Pigk, GPI-anchor transamidase, Rattus norvegicus

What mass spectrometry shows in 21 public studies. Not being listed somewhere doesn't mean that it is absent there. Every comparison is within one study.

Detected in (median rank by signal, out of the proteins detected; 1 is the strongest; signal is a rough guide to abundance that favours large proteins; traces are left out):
R28 cells; no. 1500 of 4200 (1 study)
Sertoli cells; no. 1900 of 4400 (1 study)
atrial cardiomyocytes; no. 2000 of 4400 (1 study)
cultured neuronal cells; no. 2600 of 6300 (1 study)
INS-1E cells; no. 3700 of 10000 (1 study)
heart; no. 2600 of 4500 (2 studies, 2200 to 3000)
RCS cells; no. 2300 of 3400 (1 study)
spermatocytes; no. 2800 of 4300 (1 study)
spermatids; no. 2900 of 4200 (1 study)
INS-1 cells; no. 3200 of 5000 (1 study)
NR8383 cells; no. 3500 of 6000 (1 study)
spinal cord; no. 3800 of 6700 (2 studies, 3700 to 3900)
hippocampus; no. 4200 of 8000 (3 studies, 3200 to 4600)
trigeminal ganglion; no. 3300 of 4800 (1 study)
testis; no. 3800 of 5600 (1 study)
bone marrow mesenchymal stromal cells; no. 4400 of 7300 (1 study)
primitive heart tube; no. 4500 of 7100 (1 study)
neurointermediate lobe of pituitary; no. 5000 of 7800 (1 study)

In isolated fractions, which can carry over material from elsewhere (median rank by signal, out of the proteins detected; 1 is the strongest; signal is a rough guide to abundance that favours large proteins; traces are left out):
L6 myoblasts, membranes; no. 1200 of 6200 (1 study)
INS-1E cells, membranes; no. 1800 of 9300 (1 study)

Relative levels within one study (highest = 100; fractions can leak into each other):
fractions of INS-1E cells: membranes 100, whole 39, nucleus 18

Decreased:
membrane-enriched fraction of rat L6 myoblast cell line differentiated into myotubes; 7-day myotubes vs undifferentiated myoblasts: 1.7x (n=3)

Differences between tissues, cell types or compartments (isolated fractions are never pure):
Rattus norvegicus INS-1E cells; membrane fraction vs total lysate: 2.1x higher (n=3)
Rattus norvegicus INS-1E cells; nucleus vs total lysate: 2.3x lower (n=3)